# Mpped2 – Metallophosphoesterase MPPED2 in Mus musculus

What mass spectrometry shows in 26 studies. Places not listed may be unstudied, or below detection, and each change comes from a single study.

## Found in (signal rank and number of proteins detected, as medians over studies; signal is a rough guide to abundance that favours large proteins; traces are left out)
neocortex | #1400 of 5100 (1 study)
embryonic cerebral cortex | #1700 of 6200 (2 studies, 1500 to 2000)
cortical neurons | #2300 of 5800 (4 studies, 1600 to 4200)
cortical cultures | #2000 of 4200 (1 study)
spinal cord stem cell cultures | #2900 of 7700 (1 study)
cortical cultures (Mus musculus with Human alphaherpesvirus 1) | #2100 of 4100 (1 study)
cortical neurons (Mus musculus with West Nile virus) | #2800 of 4800 (1 study)
brain | #3800 of 7400 (4 studies, 2600 to 5500)
cerebral cortex | #4200 of 7800 (2 studies, 3500 to 4900)
cardiac outflow tract | #4000 of 6200 (1 study)
embryo head | #4600 of 7400 (1 study)
hippocampus | #4600 of 7300 (3 studies, 3300 to 5300)
striatum | #4400 of 6600 (2 studies, 2700 to 6100)
primary neurons | #5600 of 9200 (1 study)
ovary | #5300 of 7900 (1 study)

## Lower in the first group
4 weeks vs 1 week of age — brain of C57BL/6J mice — 2.3x (n=9)
4 weeks vs 1 week of age — kidney of C57BL/6J mice — 2.3x (n=10)
beta-cell Vps41 knockout vs floxed control — pancreatic islets of female mice — 4.5x (n=3)
Pkp2 conditional knockout vs control — right ventricle of mice — 1.6x (n=5)
zygotene vs leptotene spermatocytes — sorted male germ cells from mouse testis — 1.6x (n=3)

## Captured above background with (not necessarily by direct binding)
Homer1 intrabody-TurboID vs control TurboID — biotinylated proteins captured from hippocampal CA1 pyramidal neurons of mice — quantified only in Homer1-TurboID (n=4)